**Chromatin-bound proteome of human U2OS cells after 60 minutes of hydrogen peroxide versus untreated cells (rows 1–176 of 1056)**

Human U2OS osteosarcoma cells were exposed to hydrogen peroxide, which causes oxidative DNA damage, or left untreated. Chromatin-associated proteins were then isolated by subcellular fractionation. Oxidative DNA damage activates PARP1, which, together with its cofactor HPF1, attaches ADP-ribose to serine residues on histones and other chromatin proteins, mostly as single units (mono-ADP-ribosylation). These marks can recruit repair and signalling factors to chromatin.

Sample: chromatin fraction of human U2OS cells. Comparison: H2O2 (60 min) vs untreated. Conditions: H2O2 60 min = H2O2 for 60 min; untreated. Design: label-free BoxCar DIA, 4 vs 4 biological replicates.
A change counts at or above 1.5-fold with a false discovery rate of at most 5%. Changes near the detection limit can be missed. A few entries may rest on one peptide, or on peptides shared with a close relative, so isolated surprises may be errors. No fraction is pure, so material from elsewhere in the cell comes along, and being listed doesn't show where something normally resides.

Of 4791 proteins compared, 540 were higher and 516 lower in “H2O2 60 min” than in “untreated”.

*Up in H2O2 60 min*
{"gene name": "NHSL3", "protein name": "NHS-like protein 3", "fold change": "57x"}
{"gene name": "RABGEF1", "protein name": "Rab5 GDP/GTP exchange factor", "fold change": "30x"}
{"gene name": "FBXO22", "protein name": "F-box only protein 22", "fold change": "17x"}
{"gene name": "USP45", "protein name": "Ubiquitin carboxyl-terminal hydrolase 45", "fold change": "10x"}
{"gene name": "H3-3A", "protein name": "Histone H3.3", "fold change": "8x"}
{"gene name": "MACROH2A1", "protein name": "Core histone macro-H2A.1", "fold change": "6.5x"}
{"gene name": "TTC1", "protein name": "Tetratricopeptide repeat protein 1", "fold change": "6.3x"}
{"gene name": "PRDX3", "protein name": "Thioredoxin-dependent peroxide reductase, mitochondrial", "fold change": "6.3x"}
{"gene name": "RNF114", "protein name": "E3 ubiquitin-protein ligase RNF114", "fold change": "6.2x"}
{"gene name": "BANF1", "protein name": "Barrier-to-autointegration factor", "fold change": "6.2x"}
{"gene name": "MT2A/MT1E/MT1G/…", "protein name": "Metallothionein-2", "fold change": "5.7x"}
{"gene name": "HSF1", "protein name": "Heat shock factor protein 1", "fold change": "5.6x"}
{"gene name": "PLS1", "protein name": "Plastin-1", "fold change": "5.5x"}
{"gene name": "TFE3", "protein name": "Transcription factor E3", "fold change": "5.5x"}
{"gene name": "PCNA", "protein name": "Proliferating cell nuclear antigen", "fold change": "5.2x"}
{"gene name": "MYG1", "protein name": "MYG1 exonuclease", "fold change": "4.8x"}
{"gene name": "CENPM", "protein name": "Centromere protein M", "fold change": "4.7x"}
{"gene name": "UBR2", "protein name": "E3 ubiquitin-protein ligase UBR2", "fold change": "4.7x"}
{"gene name": "UPP1", "protein name": "Uridine phosphorylase 1", "fold change": "4.7x"}
{"gene name": "PSME3", "protein name": "Proteasome activator complex subunit 3", "fold change": "4.6x"}
{"gene name": "SNU13", "protein name": "NHP2-like protein 1", "fold change": "4.5x"}
{"gene name": "CNOT9", "protein name": "CCR4-NOT transcription complex subunit 9", "fold change": "4.4x"}
{"gene name": "ADARB1", "protein name": "Double-stranded RNA-specific editase 1", "fold change": "4.4x"}
{"gene name": "STS", "protein name": "Steryl-sulfatase", "fold change": "4.1x"}
{"gene name": "CTNNA2/CTNNA1", "protein name": "Catenin alpha-2", "fold change": "4.1x"}
{"gene name": "DDX47", "protein name": "Probable ATP-dependent RNA helicase DDX47", "fold change": "4x"}
{"gene name": "NCAM1", "protein name": "Neural cell adhesion molecule 1", "fold change": "4x"}
{"gene name": "ILF2", "protein name": "Interleukin enhancer-binding factor 2", "fold change": "3.9x"}
{"gene name": "SUCLG2", "protein name": "Succinate--CoA ligase [GDP-forming] subunit beta, mitochondrial", "fold change": "3.9x"}
{"gene name": "NNT", "protein name": "NAD(P) transhydrogenase, mitochondrial", "fold change": "3.8x"}
{"gene name": "RFX3", "protein name": "Transcription factor RFX3", "fold change": "3.8x"}
{"gene name": "NOP16", "protein name": "Nucleolar protein 16", "fold change": "3.8x"}
{"gene name": "H3-7", "protein name": "Histone H3-7", "fold change": "3.8x"}
{"gene name": "ECI1", "protein name": "Enoyl-CoA delta isomerase 1, mitochondrial", "fold change": "3.8x"}
{"gene name": "PLS3", "protein name": "Plastin-3", "fold change": "3.8x"}
{"gene name": "LCP1/PLS3/PLS1", "protein name": "Plastin-2", "fold change": "3.6x"}
{"gene name": "SGTA", "protein name": "Small glutamine-rich tetratricopeptide repeat-containing protein alpha", "fold change": "3.6x"}
{"gene name": "H2BC11/H2BC3", "protein name": "Histone H2B type 1-J", "fold change": "3.5x"}
{"gene name": "GNB1/GNB2/GNB4", "protein name": "Guanine nucleotide-binding protein G(I)/G(S)/G(T) subunit beta-1", "fold change": "3.4x"}
{"gene name": "PCBP2", "protein name": "Poly(rC)-binding protein 2", "fold change": "3.4x"}
{"gene name": "TIPIN", "protein name": "TIMELESS-interacting protein", "fold change": "3.3x"}
{"gene name": "HAS1", "protein name": "Hyaluronan synthase 1", "fold change": "3.3x"}
{"gene name": "SSB", "protein name": "Lupus La protein", "fold change": "3.3x"}
{"gene name": "CTNNA1", "protein name": "Catenin alpha-1", "fold change": "3.2x"}
{"gene name": "CENPX", "protein name": "Centromere protein X", "fold change": "3.2x"}
{"gene name": "TOE1", "protein name": "Target of EGR1 protein 1", "fold change": "3.2x"}
{"gene name": "RPS6KA1", "protein name": "Ribosomal protein S6 kinase alpha-1", "fold change": "3.2x"}
{"gene name": "RPS6KA3/RPS6KA1", "protein name": "Ribosomal protein S6 kinase alpha-3", "fold change": "3.2x"}
{"gene name": "DDX28", "protein name": "Probable ATP-dependent RNA helicase DDX28", "fold change": "3.2x"}
{"gene name": "USP35", "protein name": "Ubiquitin carboxyl-terminal hydrolase 35", "fold change": "3.1x"}
{"gene name": "RTCA", "protein name": "RNA 3'-terminal phosphate cyclase", "fold change": "3.1x"}
{"gene name": "RRP1", "protein name": "Ribosomal RNA processing protein 1 homolog A", "fold change": "3x"}
{"gene name": "GPX1", "protein name": "Glutathione peroxidase 1", "fold change": "3x"}
{"gene name": "CNOT10", "protein name": "CCR4-NOT transcription complex subunit 10", "fold change": "3x"}
{"gene name": "CGNL1", "protein name": "Cingulin-like protein 1", "fold change": "3x"}
{"gene name": "MTHFD2", "protein name": "Bifunctional methylenetetrahydrofolate dehydrogenase/cyclohydrolase, mitochondrial", "fold change": "3x"}

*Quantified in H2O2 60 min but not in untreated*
{"gene": "MTUS1", "protein name": "Microtubule-associated tumor suppressor 1", "replicates detected": "4/4"}
{"gene": "FBXO3", "protein name": "F-box only protein 3", "replicates detected": "4/4"}
{"gene": "HMGB1/HMGB2", "protein name": "High mobility group protein B1", "replicates detected": "4/4"}
{"gene": "CLPP", "protein name": "ATP-dependent Clp protease proteolytic subunit, mitochondrial", "replicates detected": "4/4"}
{"gene": "ARNT", "protein name": "Aryl hydrocarbon receptor nuclear translocator", "replicates detected": "4/4"}
{"gene": "ZNF34", "protein name": "Zinc finger protein 34", "replicates detected": "4/4"}
{"gene": "ATPAF1", "protein name": "ATP synthase mitochondrial F1 complex assembly factor 1", "replicates detected": "4/4"}
{"gene": "DCP1A", "protein name": "mRNA-decapping enzyme 1A", "replicates detected": "4/4"}
{"gene": "URM1", "protein name": "Ubiquitin-related modifier 1", "replicates detected": "4/4"}

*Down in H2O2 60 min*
{"symbol": "NIBAN2", "name": "Protein Niban 2", "fold change": "10x"}
{"symbol": "SDC4", "name": "Syndecan-4", "fold change": "9.3x"}
{"symbol": "SDC1", "name": "Syndecan-1", "fold change": "5.3x"}
{"symbol": "POLR3K", "name": "DNA-directed RNA polymerase III subunit RPC10", "fold change": "5.1x"}
{"symbol": "MYOF", "name": "Myoferlin", "fold change": "5x"}
{"symbol": "PCM1", "name": "Pericentriolar material 1 protein", "fold change": "4.7x"}
{"symbol": "SKA1", "name": "SKA complex subunit 1", "fold change": "4.5x"}
{"symbol": "CCN2", "name": "CCN family member 2", "fold change": "4.5x"}
{"symbol": "EXT1", "name": "Exostosin-1", "fold change": "4.4x"}
{"symbol": "VPS52", "name": "Vacuolar protein sorting-associated protein 52 homolog", "fold change": "4.2x"}
{"symbol": "CLN5", "name": "Bis(monoacylglycero)phosphate synthase CLN5", "fold change": "4.1x"}
{"symbol": "ZCCHC8", "name": "Zinc finger CCHC domain-containing protein 8", "fold change": "4x"}
{"symbol": "CLN6", "name": "Ceroid-lipofuscinosis neuronal protein 6", "fold change": "4x"}
{"symbol": "COP1", "name": "E3 ubiquitin-protein ligase COP1", "fold change": "4x"}
{"symbol": "ZFP36L1", "name": "mRNA decay activator protein ZFP36L1", "fold change": "3.8x"}
{"symbol": "CEP131", "name": "Centrosomal protein of 131 kDa", "fold change": "3.7x"}
{"symbol": "FOXJ2", "name": "Forkhead box protein J2", "fold change": "3.6x"}
{"symbol": "MAN1B1", "name": "Endoplasmic reticulum mannosyl-oligosaccharide 1,2-alpha-mannosidase", "fold change": "3.6x"}
{"symbol": "RYBP", "name": "RING1 and YY1-binding protein", "fold change": "3.6x"}
{"symbol": "USP6NL", "name": "USP6 N-terminal-like protein", "fold change": "3.6x"}
{"symbol": "POLR3B", "name": "DNA-directed RNA polymerase III subunit RPC2", "fold change": "3.6x"}
{"symbol": "NBAS", "name": "NBAS subunit of NRZ tethering complex", "fold change": "3.5x"}
{"symbol": "ELP2", "name": "Elongator complex protein 2", "fold change": "3.5x"}
{"symbol": "TRIM3", "name": "Tripartite motif-containing protein 3", "fold change": "3.4x"}
{"symbol": "EFL1", "name": "Elongation factor-like GTPase 1", "fold change": "3.4x"}
{"symbol": "TRAF6", "name": "TNF receptor-associated factor 6", "fold change": "3.4x"}
{"symbol": "RPTOR", "name": "Regulatory-associated protein of mTOR", "fold change": "3.3x"}
{"symbol": "APP", "name": "Amyloid-beta precursor protein", "fold change": "3.3x"}
{"symbol": "PKN1/PKN2", "name": "Serine/threonine-protein kinase N1", "fold change": "3.3x"}
{"symbol": "SEMA7A", "name": "Semaphorin-7A", "fold change": "3.3x"}
{"symbol": "SAGE1", "name": "Sarcoma antigen 1", "fold change": "3.2x"}
{"symbol": "MTFR1", "name": "Mitochondrial fission regulator 1", "fold change": "3.2x"}
{"symbol": "FOXK1", "name": "Forkhead box protein K1", "fold change": "3.1x"}
{"symbol": "PDK1/PDK2", "name": "[Pyruvate dehydrogenase (acetyl-transferring)] kinase isozyme 1, mitochondrial", "fold change": "3.1x"}
{"symbol": "TNIK", "name": "TRAF2 and NCK-interacting protein kinase", "fold change": "3x"}
{"symbol": "TJAP1", "name": "Tight junction-associated protein 1", "fold change": "2.9x"}
{"symbol": "SDE2", "name": "Splicing regulator SDE2", "fold change": "2.9x"}
{"symbol": "COL3A1", "name": "Collagen alpha-1(III) chain", "fold change": "2.9x"}
{"symbol": "ALDH18A1", "name": "Delta-1-pyrroline-5-carboxylate synthase", "fold change": "2.9x"}
{"symbol": "AXL", "name": "Tyrosine-protein kinase receptor UFO", "fold change": "2.8x"}
{"symbol": "GOLGA4", "name": "Golgin subfamily A member 4", "fold change": "2.8x"}
{"symbol": "PEX14", "name": "Peroxisomal membrane protein PEX14", "fold change": "2.8x"}
{"symbol": "WDR11", "name": "WD repeat-containing protein 11", "fold change": "2.8x"}
{"symbol": "KIF21A", "name": "Kinesin-like protein KIF21A", "fold change": "2.8x"}
{"symbol": "NUFIP2", "name": "FMR1-interacting protein NUFIP2", "fold change": "2.8x"}
{"symbol": "SCD5", "name": "Stearoyl-CoA desaturase 5", "fold change": "2.8x"}
{"symbol": "MLST8", "name": "Target of rapamycin complex subunit LST8", "fold change": "2.7x"}
{"symbol": "OR4K3", "name": "Olfactory receptor 4K3", "fold change": "2.7x"}
{"symbol": "PTPRF", "name": "Receptor-type tyrosine-protein phosphatase F", "fold change": "2.7x"}
{"symbol": "RPRD1A", "name": "Regulation of nuclear pre-mRNA domain-containing protein 1A", "fold change": "2.6x"}
{"symbol": "RBM7", "name": "RNA-binding protein 7", "fold change": "2.6x"}
{"symbol": "FOXP4", "name": "Forkhead box protein P4", "fold change": "2.6x"}
{"symbol": "PHC3", "name": "Polyhomeotic-like protein 3", "fold change": "2.6x"}
{"symbol": "STAT3", "name": "Signal transducer and activator of transcription 3", "fold change": "2.6x"}
{"symbol": "RPRD1B", "name": "Regulation of nuclear pre-mRNA domain-containing protein 1B", "fold change": "2.6x"}

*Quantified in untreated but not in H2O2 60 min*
{"gene": "ABCC1", "name": "Multidrug resistance-associated protein 1", "replicates detected": "4/4"}
{"gene": "SEPTIN4/SEPTIN7", "name": "Septin-4", "replicates detected": "4/4"}
{"gene": "NRBP1", "name": "Nuclear receptor-binding protein", "replicates detected": "4/4"}
{"gene": "WASH3P/WASH2P", "name": "Putative WAS protein family homolog 3", "replicates detected": "4/4"}
{"gene": "LMF2", "name": "Lipase maturation factor 2", "replicates detected": "4/4"}
{"gene": "GALNT7", "name": "N-acetylgalactosaminyltransferase 7", "replicates detected": "4/4"}
{"gene": "RPL36A", "name": "Large ribosomal subunit protein eL42", "replicates detected": "4/4"}
{"gene": "DIAPH2", "name": "Protein diaphanous homolog 2", "replicates detected": "4/4"}
{"gene": "GABPB1", "name": "GA-binding protein subunit beta-1", "replicates detected": "4/4"}
{"gene": "WASHC3", "name": "WASH complex subunit 3", "replicates detected": "4/4"}
{"gene": "PLCH1", "name": "1-phosphatidylinositol 4,5-bisphosphate phosphodiesterase eta-1", "replicates detected": "4/4"}
{"gene": "SYNJ2", "name": "Synaptojanin-2", "replicates detected": "4/4"}
{"gene": "SELENOS", "name": "Selenoprotein S", "replicates detected": "4/4"}
{"gene": "ALG5", "name": "Dolichyl-phosphate beta-glucosyltransferase", "replicates detected": "4/4"}
{"gene": "BACC1", "name": "BPTF-associated chromatin complex component 1", "replicates detected": "4/4"}
{"gene": "TIMM17A", "name": "Mitochondrial import inner membrane translocase subunit Tim17-A", "replicates detected": "4/4"}
{"gene": "TCF12", "name": "Transcription factor 12", "replicates detected": "4/4"}
{"gene": "CTIF", "name": "CBP80/20-dependent translation initiation factor", "replicates detected": "4/4"}
{"gene": "IFT140", "name": "Intraflagellar transport protein 140 homolog", "replicates detected": "4/4"}
{"gene": "PTPN12", "name": "Tyrosine-protein phosphatase non-receptor type 12", "replicates detected": "4/4"}
{"gene": "JTB", "name": "Protein JTB", "replicates detected": "4/4"}
{"gene": "CENPE", "name": "Centromere-associated protein E", "replicates detected": "4/4"}
{"gene": "POU2F3", "name": "POU domain, class 2, transcription factor 3", "replicates detected": "4/4"}
{"gene": "HMG20B", "name": "SWI/SNF-related matrix-associated actin-dependent regulator of chromatin subfamily E member 1-related", "replicates detected": "4/4"}
{"gene": "SNAPIN", "name": "SNARE-associated protein Snapin", "replicates detected": "4/4"}
{"gene": "CEP83", "name": "Centrosomal protein of 83 kDa", "replicates detected": "4/4"}
{"gene": "TBCE", "name": "Tubulin-specific chaperone E", "replicates detected": "4/4"}
{"gene": "STX6", "name": "Syntaxin-6", "replicates detected": "4/4"}
{"gene": "PDLIM3", "name": "PDZ and LIM domain protein 3", "replicates detected": "4/4"}
{"gene": "CCBE1", "name": "Collagen and calcium-binding EGF domain-containing protein 1", "replicates detected": "4/4"}
{"gene": "KDM6B", "name": "Lysine-specific demethylase 6B", "replicates detected": "4/4"}
{"gene": "PAM", "name": "Peptidyl-glycine alpha-amidating monooxygenase", "replicates detected": "4/4"}
{"gene": "RICTOR", "name": "Rapamycin-insensitive companion of mTOR", "replicates detected": "4/4"}
{"gene": "NBPF6/NBPF4", "name": "NBPF family member NBPF6", "replicates detected": "4/4"}
{"gene": "WNK1", "name": "Serine/threonine-protein kinase WNK1", "replicates detected": "4/4"}
{"gene": "SEMA4C", "name": "Semaphorin-4C", "replicates detected": "4/4"}
{"gene": "AEBP1", "name": "Adipocyte enhancer-binding protein 1", "replicates detected": "4/4"}
{"gene": "ZNF146", "name": "Zinc finger protein OZF", "replicates detected": "4/4"}
{"gene": "MFF", "name": "Mitochondrial fission factor", "replicates detected": "4/4"}
{"gene": "TXLNG", "name": "Gamma-taxilin", "replicates detected": "4/4"}
{"gene": "RABL6", "name": "Rab-like protein 6", "replicates detected": "4/4"}
{"gene": "SYTL1", "name": "Synaptotagmin-like protein 1", "replicates detected": "4/4"}
{"gene": "DGKZ", "name": "Diacylglycerol kinase zeta", "replicates detected": "4/4"}
{"gene": "JCAD", "name": "Junctional cadherin 5-associated protein", "replicates detected": "4/4"}
{"gene": "GSDMD", "name": "Gasdermin-D", "replicates detected": "4/4"}
{"gene": "SNX11", "name": "Sorting nexin-11", "replicates detected": "4/4"}
{"gene": "ZFP90", "name": "Zinc finger protein 90 homolog", "replicates detected": "4/4"}
{"gene": "DIXDC1", "name": "Dixin", "replicates detected": "4/4"}
{"gene": "SPRYD3", "name": "SPRY domain-containing protein 3", "replicates detected": "4/4"}
{"gene": "MAP2", "name": "Microtubule-associated protein 2", "replicates detected": "4/4"}
{"gene": "METTL2B/METTL2A", "name": "tRNA N(3)-cytidine methyltransferase METTL2B", "replicates detected": "4/4"}
{"gene": "RASA4B/RASA4", "name": "Ras GTPase-activating protein 4B", "replicates detected": "4/4"}
{"gene": "APC", "name": "Adenomatous polyposis coli protein", "replicates detected": "4/4"}
{"gene": "BAHD1", "name": "Bromo adjacent homology domain-containing 1 protein", "replicates detected": "4/4"}
{"gene": "ALG3", "name": "Dol-P-Man:Man(5)GlcNAc(2)-PP-Dol alpha-1,3-mannosyltransferase", "replicates detected": "4/4"}
{"gene": "TMEM120A", "name": "Transmembrane protein 120A", "replicates detected": "4/4"}

The E3 ubiquitin ligase RNF114, proposed as a reader of histone mono-ADP-ribosylation, is enriched on chromatin after treatment, as are PCNA, the histone variants H3.3 and macroH2A.1, and BANF1. Metallothionein, HSF1 and the mitochondrial peroxiredoxin PRDX3 also rise, which fits an oxidative stress response. Histones as a class are about twofold higher in the treated fraction, so part of the shift may reflect a change in the overall make-up of the chromatin preparation rather than recruitment of individual proteins.